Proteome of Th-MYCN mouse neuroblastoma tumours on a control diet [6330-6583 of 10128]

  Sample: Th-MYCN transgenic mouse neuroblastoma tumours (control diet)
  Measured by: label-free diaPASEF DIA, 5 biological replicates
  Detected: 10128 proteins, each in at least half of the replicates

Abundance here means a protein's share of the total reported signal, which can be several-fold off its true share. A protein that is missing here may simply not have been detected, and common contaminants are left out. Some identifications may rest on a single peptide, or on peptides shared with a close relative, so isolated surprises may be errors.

  Rpgr X-linked retinitis pigmentosa GTPase regulator	7 ppm
  Kdelr2 ER lumen protein-retaining receptor 2	7 ppm
  Ocrl Inositol polyphosphate 5-phosphatase OCRL	7 ppm
  Tmem165 Putative divalent cation/proton antiporter TMEM165	7 ppm
  Hspb7 Heat shock protein beta-7	7 ppm
  Armcx2 Armadillo repeat-containing X-linked protein 2	7 ppm
  Ttc39a Tetratricopeptide repeat protein 39A	7 ppm
  Lmod1 Leiomodin-1	7 ppm
  Oxnad1 Oxidoreductase NAD-binding domain-containing protein 1	7 ppm
  Pop7 Ribonuclease P protein subunit p20	7 ppm
  Clstn3 Calsyntenin-3	7 ppm
  Slc25a23 Mitochondrial adenyl nucleotide antiporter SLC25A23	7 ppm
  Cdk5rap1 Mitochondrial tRNA methylthiotransferase CDK5RAP1	7 ppm
  Bud13 BUD13 homolog	6.9 ppm
  Ubl3 Ubiquitin-like protein 3	6.9 ppm
  Vezt Vezatin	6.9 ppm
  Cnst Consortin	6.9 ppm
  Nectin1 Nectin-1	6.9 ppm
  Shprh E3 ubiquitin-protein ligase SHPRH	6.9 ppm
  Dxo Decapping and exoribonuclease protein	6.9 ppm
  Ctsl Procathepsin L	6.9 ppm
  Vangl2 Vang-like protein 2	6.9 ppm
  Tmed3 Transmembrane emp24 domain-containing protein 3	6.9 ppm
  Tlcd3a TLC domain-containing protein 3A	6.9 ppm, detected in 3 of 5
  Cbr3 Carbonyl reductase [NADPH] 3	6.9 ppm
  Slc43a3 Equilibrative nucleobase transporter 1	6.9 ppm
  Suox Sulfite oxidase, mitochondrial	6.9 ppm
  Sft2d3 Vesicle transport protein SFT2C	6.9 ppm
  Abcc4 ATP-binding cassette sub-family C member 4	6.9 ppm
  Prkd3 Serine/threonine-protein kinase D3	6.9 ppm
  Tstd3 Thiosulfate sulfurtransferase/rhodanese-like domain-containing protein 3	6.9 ppm
  Hddc3 Guanosine-3',5'-bis(diphosphate) 3'-pyrophosphohydrolase MESH1	6.9 ppm
  Xpc DNA repair protein complementing XP-C cells homolog	6.9 ppm
  Tcf12 Transcription factor 12	6.9 ppm
  Kdm5a Lysine-specific demethylase 5A	6.9 ppm
  Lyrm2 LYR motif-containing protein 2	6.9 ppm
  Appl2 DCC-interacting protein 13-beta	6.9 ppm
  Custos Protein CUSTOS	6.9 ppm
  Mtmr6 Phosphatidylinositol-3,5-bisphosphate 3-phosphatase MTMR6	6.9 ppm
  C2cd5 C2 domain-containing protein 5	6.9 ppm
  Nek7 Serine/threonine-protein kinase Nek7	6.8 ppm
  Ttc33 Tetratricopeptide repeat protein 33	6.8 ppm
  Rccd1 RCC1 domain-containing protein 1	6.8 ppm
  Xpa DNA repair protein complementing XP-A cells homolog	6.8 ppm
  Rdh16f1 RDH16 family member 1	6.8 ppm, detected in 3 of 5
  Pdf Peptide deformylase, mitochondrial	6.8 ppm
  Map3k1 Mitogen-activated protein kinase kinase kinase 1	6.8 ppm
  Hpgds Hematopoietic prostaglandin D synthase	6.8 ppm
  Gtf2h3 General transcription factor IIH subunit 3	6.8 ppm
  Rigi Antiviral innate immune response receptor RIG-I	6.8 ppm
  Plpp3 Phospholipid phosphatase 3	6.8 ppm
  Pyroxd1 Pyridine nucleotide-disulfide oxidoreductase domain-containing protein 1	6.8 ppm
  Cdk12 Cyclin-dependent kinase 12	6.8 ppm
  Luzp1 Leucine zipper protein 1	6.8 ppm
  Mapt Microtubule-associated protein	6.8 ppm
  Dhtkd1 2-oxoadipate dehydrogenase complex component E1	6.8 ppm
  Filip1 Filamin-A-interacting protein 1	6.8 ppm
  Lrsam1 E3 ubiquitin-protein ligase LRSAM1	6.8 ppm
  Col6a5 Collagen alpha-5(VI) chain	6.8 ppm
  Aktip AKT-interacting protein	6.8 ppm
  Mcrs1 Microspherule protein 1	6.8 ppm
  Cox17 Cytochrome c oxidase copper chaperone	6.8 ppm
  Gpatch1 G patch domain-containing protein 1	6.8 ppm
  Cdk6 Cyclin-dependent kinase 6	6.8 ppm
  Josd2 Josephin-2	6.8 ppm
  Mettl6 tRNA N(3)-cytidine methyltransferase METTL6	6.8 ppm
  Usb1 U6 snRNA phosphodiesterase 1	6.8 ppm
  Tspan8 Tetraspanin-8	6.8 ppm
  Haus2 HAUS augmin-like complex subunit 2	6.8 ppm
  Cenph Centromere protein H	6.8 ppm
  Stx4 Syntaxin-4	6.8 ppm
  Mettl17 Ribosome assembly protein METTL17, mitochondrial	6.8 ppm
  Utp23 rRNA-processing protein UTP23 homolog	6.8 ppm
  Saa2 Serum amyloid A-2 protein	6.8 ppm, detected in 4 of 5
  Znf106 Zinc finger protein 106	6.8 ppm
  Mad2l1bp MAD2L1-binding protein	6.8 ppm
  Lbp Lipopolysaccharide-binding protein	6.8 ppm
  P01756 Ig heavy chain V region MOPC 104E	6.7 ppm
  Mcm10 Protein MCM10 homolog	6.7 ppm
  Ska2 SKA complex subunit 2	6.7 ppm
  Gp1ba Platelet glycoprotein Ib alpha chain	6.7 ppm
  Wnk2 non-specific serine/threonine protein kinase	6.7 ppm
  Setx Probable helicase senataxin	6.7 ppm
  Macir Macrophage immunometabolism regulator	6.7 ppm
  Thsd7a Thrombospondin type-1 domain-containing protein 7A	6.7 ppm
  Usp1 Ubiquitin carboxyl-terminal hydrolase 1	6.7 ppm
  Atp4a Potassium-transporting ATPase alpha chain 1	6.7 ppm, detected in 4 of 5
  Mastl Serine/threonine-protein kinase greatwall	6.7 ppm
  Tut7 Terminal uridylyltransferase 7	6.7 ppm
  Casq2 Calsequestrin-2	6.7 ppm
  Edrf1 Erythroid differentiation-related factor 1	6.7 ppm
  Abca1 Phospholipid-transporting ATPase ABCA1	6.7 ppm
  Gpr180 Integral membrane protein GPR180	6.7 ppm
  Gba2 Non-lysosomal glucosylceramidase	6.7 ppm
  Chn1 N-chimaerin	6.7 ppm
  Jmjd8 JmjC domain-containing protein 8	6.7 ppm
  Cenpb Major centromere autoantigen B	6.7 ppm
  Sh3bgr SH3 domain-binding glutamic acid-rich protein	6.7 ppm
  Kif3b Kinesin-like protein KIF3B	6.7 ppm
  Dhx40 Probable ATP-dependent RNA helicase DHX40	6.7 ppm
  Ambra1 Activating molecule in BECN1-regulated autophagy protein 1	6.7 ppm
  Gtpbp10 GTP-binding protein 10	6.7 ppm
  Rab28 Ras-related protein Rab-28	6.7 ppm
  Kdm4b Lysine-specific demethylase 4B	6.7 ppm
  Adam17 Disintegrin and metalloproteinase domain-containing protein 17	6.7 ppm
  Ptcd1 Pentatricopeptide repeat-containing protein 1, mitochondrial	6.7 ppm
  Mapkapk2 MAP kinase-activated protein kinase 2	6.7 ppm
  Cd276 CD276 antigen	6.7 ppm
  Emsy BRCA2-interacting transcriptional repressor EMSY	6.6 ppm
  Vamp5 Vesicle-associated membrane protein 5	6.6 ppm
  Rbbp9 Serine hydrolase RBBP9	6.6 ppm
  Zfp871 Zinc finger protein 871	6.6 ppm
  Cutc Copper homeostasis protein cutC homolog	6.6 ppm
  Commd1 COMM domain-containing protein 1	6.6 ppm
  Bace1 Beta-secretase 1	6.6 ppm
  Oxsm 3-oxoacyl-[acyl-carrier-protein] synthase, mitochondrial	6.6 ppm
  Dnaja4 DnaJ homolog subfamily A member 4	6.6 ppm
  Trmt10a tRNA methyltransferase 10 homolog A	6.6 ppm
  Vipas39 Spermatogenesis-defective protein 39 homolog	6.6 ppm
  Mgme1 Mitochondrial genome maintenance exonuclease 1	6.6 ppm
  Nsmce1 Non-structural maintenance of chromosomes element 1 homolog	6.6 ppm
  Yipf6 Protein YIPF6	6.6 ppm
  Alkbh8 tRNA (carboxymethyluridine(34)-5-O)-methyltransferase ALKBH8	6.6 ppm
  Tmco6 Transmembrane and coiled-coil domain-containing protein 6	6.6 ppm
  Dtd2 D-aminoacyl-tRNA deacylase 2	6.6 ppm
  Rims3 Regulating synaptic membrane exocytosis protein 3	6.6 ppm
  Serpine1 Plasminogen activator inhibitor 1	6.6 ppm
  Fgd3 FYVE, RhoGEF and PH domain-containing protein 3	6.6 ppm
  Ssh2 Protein phosphatase Slingshot homolog 2	6.6 ppm
  Ift27 Intraflagellar transport protein 27 homolog	6.6 ppm
  Smn1 Survival motor neuron protein	6.6 ppm
  Tmem176b Transmembrane protein 176B	6.6 ppm
  Bok Bcl-2-related ovarian killer protein	6.6 ppm
  Rab40c Ras-related protein Rab-40C	6.6 ppm
  Kif14 Kinesin-like protein KIF14	6.6 ppm
  Ccdc127 Coiled-coil domain-containing protein 127	6.6 ppm
  Tmem164 Transmembrane protein 164	6.6 ppm
  Fundc1 FUN14 domain-containing protein 1	6.6 ppm
  Npy Pro-neuropeptide Y	6.6 ppm, detected in 3 of 5
  Hdac10 Polyamine deacetylase HDAC10	6.6 ppm
  Nsd1 Histone-lysine N-methyltransferase, H3 lysine-36 specific	6.6 ppm
  Mbp Myelin basic protein	6.5 ppm
  Stk32a Serine/threonine-protein kinase 32A	6.5 ppm
  Thbd Thrombomodulin	6.5 ppm
  Fuom Fucose mutarotase	6.5 ppm
  Asxl2 Putative Polycomb group protein ASXL2	6.5 ppm
  Plekha1 Pleckstrin homology domain-containing family A member 1	6.5 ppm
  Gatb Glutamyl-tRNA(Gln) amidotransferase subunit B, mitochondrial	6.5 ppm
  Arsa Arylsulfatase A	6.5 ppm
  Ifnar2 Interferon alpha/beta receptor 2	6.5 ppm
  Cd93 Complement component C1q receptor	6.5 ppm
  Tor2a Torsin-2A	6.5 ppm
  Ext2 Exostosin-2	6.5 ppm
  Qsox2 Sulfhydryl oxidase 2	6.5 ppm
  Marchf6 E3 ubiquitin-protein ligase MARCHF6	6.5 ppm
  Hk3 Hexokinase-3	6.5 ppm
  Dock1 Dedicator of cytokinesis protein 1	6.5 ppm
  Timm17a Mitochondrial import inner membrane translocase subunit Tim17-A	6.5 ppm
  Arl2bp ADP-ribosylation factor-like protein 2-binding protein	6.5 ppm
  Zbtb20 Zinc finger and BTB domain-containing protein 20	6.5 ppm
  Psmb9 Proteasome subunit beta	6.5 ppm
  Lmf1 Lipase maturation factor 1	6.5 ppm
  Nfatc2ip NFATC2-interacting protein	6.5 ppm
  Ncoa7 Ncoa7 protein	6.5 ppm
  Retreg2 Reticulophagy regulator 2	6.5 ppm
  Efnb2 Ephrin-B2	6.5 ppm
  Ankzf1 tRNA endonuclease ANKZF1	6.5 ppm
  Tektip1 Tektin bundle-interacting protein 1	6.5 ppm, detected in 4 of 5
  Ndufaf6 NADH dehydrogenase (ubiquinone) complex I, assembly factor 6	6.5 ppm
  Abhd13 Protein ABHD13	6.5 ppm
  Wdr81 WD repeat-containing protein 81	6.5 ppm
  Entpd2 Ectonucleoside triphosphate diphosphohydrolase 2	6.5 ppm
  Rnpc3 RNA-binding region-containing protein 3	6.5 ppm
  P4ha2 Prolyl 4-hydroxylase subunit alpha-2	6.5 ppm
  Amn1 Protein AMN1 homolog	6.4 ppm
  Kdelr1 ER lumen protein-retaining receptor 1	6.4 ppm
  Epc2 Enhancer of polycomb homolog 2	6.4 ppm
  Usp33 Ubiquitin carboxyl-terminal hydrolase 33	6.4 ppm
  Pnpla6 Patatin-like phospholipase domain-containing protein 6	6.4 ppm
  Taf7 Transcription initiation factor TFIID subunit 7	6.4 ppm
  Atf7ip Activating transcription factor 7-interacting protein 1	6.4 ppm
  Akr1b8 Aldose reductase-related protein 2	6.4 ppm
  Gpnmb Transmembrane glycoprotein NMB	6.4 ppm
  Or51b4 Olfactory receptor	6.4 ppm
  Shc1 SHC-transforming protein 1	6.4 ppm
  Eya3 Protein phosphatase EYA3	6.4 ppm
  Myo6 Unconventional myosin-VI	6.4 ppm
  Crtac1 Cartilage acidic protein 1	6.4 ppm
  Tspyl1 Testis-specific Y-encoded-like protein 1	6.4 ppm
  Ccne1 G1/S-specific cyclin-E1	6.4 ppm
  Snx25 Sorting nexin 25	6.4 ppm
  Cyp1b1 Cytochrome P450 1B1	6.4 ppm
  Gtf2h1 General transcription factor IIH subunit 1	6.4 ppm
  Mkrn2 E3 ubiquitin-protein ligase makorin-2	6.4 ppm
  Rfx3 Transcription factor RFX3	6.4 ppm
  Rab4a Ras-related protein Rab-4A	6.4 ppm
  Rnf216 E3 ubiquitin-protein ligase RNF216	6.4 ppm
  Agfg2 Arf-GAP domain and FG repeat-containing protein 2	6.4 ppm
  Pnmt Phenylethanolamine N-methyltransferase	6.4 ppm
  Wdr90 WD repeat-containing protein 90	6.4 ppm
  Arhgap45 Rho GTPase-activating protein 45	6.4 ppm
  Fadd FAS-associated death domain protein	6.4 ppm
  Nsun5 28S rRNA (cytosine-C(5))-methyltransferase	6.4 ppm
  Mthfsd Methenyltetrahydrofolate synthase domain-containing protein	6.4 ppm
  Rimoc1 RAB7A-interacting MON1-CCZ1 complex subunit 1	6.4 ppm
  Snrnp27 U4/U6.U5 small nuclear ribonucleoprotein 27 kDa protein	6.4 ppm
  Aida Axin interactor, dorsalization-associated protein	6.4 ppm
  Ifi44 Interferon-induced protein 44	6.4 ppm
  Ptprj Receptor-type tyrosine-protein phosphatase eta	6.4 ppm
  Inpp5k Inositol polyphosphate 5-phosphatase K	6.4 ppm
  Mnd1 Meiotic nuclear division protein 1 homolog	6.4 ppm
  Ncf4 Neutrophil cytosol factor 4	6.3 ppm
  Tgfb3 Transforming growth factor beta-3 proprotein	6.3 ppm
  Slc9a6 Sodium/hydrogen exchanger 6	6.3 ppm
  Med8 Mediator of RNA polymerase II transcription subunit 8	6.3 ppm
  Mcur1 Mitochondrial calcium uniporter regulator 1	6.3 ppm
  Eif1ad Probable RNA-binding protein EIF1AD	6.3 ppm
  Kmt2b Histone-lysine N-methyltransferase 2B	6.3 ppm
  Lilrb4a Leukocyte immunoglobulin-like receptor subfamily B member 4A	6.3 ppm
  Mau2 MAU2 chromatid cohesion factor homolog	6.3 ppm
  Ngrn Neugrin	6.3 ppm
  Cenpq Centromere protein Q	6.3 ppm
  Dnase2 Deoxyribonuclease-2-alpha	6.3 ppm
  Ppp2r2c Serine/threonine-protein phosphatase 2A 55 kDa regulatory subunit B gamma isoform	6.3 ppm
  Pawr PRKC apoptosis WT1 regulator protein	6.3 ppm
  Mmp14 Matrix metalloproteinase-14	6.3 ppm
  Cdc20 Cell division cycle protein 20 homolog	6.3 ppm
  Nup42 Nucleoporin NUP42	6.3 ppm
  Scamp2 Secretory carrier-associated membrane protein 2	6.3 ppm
  Prkca Protein kinase C	6.3 ppm
  Dtx3 Probable E3 ubiquitin-protein ligase DTX3	6.3 ppm
  Birc2 Baculoviral IAP repeat-containing protein 2	6.3 ppm
  Cactin Splicing factor Cactin	6.3 ppm
  Q91WD4 UPF0415 protein C7orf25 homolog	6.3 ppm
  Slc38a10 Solute carrier family 38 member 10	6.3 ppm
  Lrch3 DISP complex protein LRCH3	6.3 ppm
  Zer1 Protein zer-1 homolog	6.3 ppm
  Fignl1 Fidgetin-like protein 1	6.3 ppm
  C9orf72 Guanine nucleotide exchange factor C9orf72 homolog	6.3 ppm
  Zc3hav1	6.3 ppm
  Tspyl4 Testis-specific Y-encoded-like protein 4	6.3 ppm
  Phc1 Polyhomeotic-like protein 1	6.3 ppm
  Zfx Zinc finger X-chromosomal protein	6.3 ppm
  Srebf2 Sterol regulatory element-binding protein 2	6.2 ppm
  Ankrd54 Ankyrin repeat domain-containing protein 54	6.2 ppm
  Usp46 Ubiquitin carboxyl-terminal hydrolase 46	6.2 ppm
  Uroc1 Urocanate hydratase	6.2 ppm, detected in 4 of 5
  Cenpp Centromere protein P	6.2 ppm
  Slc25a31 ADP/ATP translocase 4	6.2 ppm, detected in 3 of 5
  Lto1 Protein LTO1 homolog	6.2 ppm
  Pagr1a PAXIP1-associated glutamate-rich protein 1A	6.2 ppm
  Mtmr1 Phosphatidylinositol-3-phosphate phosphatase MTMR1	6.2 ppm
  Sparcl1 SPARC-like protein 1	6.2 ppm
  Camta1 Calmodulin-binding transcription activator 1	6.2 ppm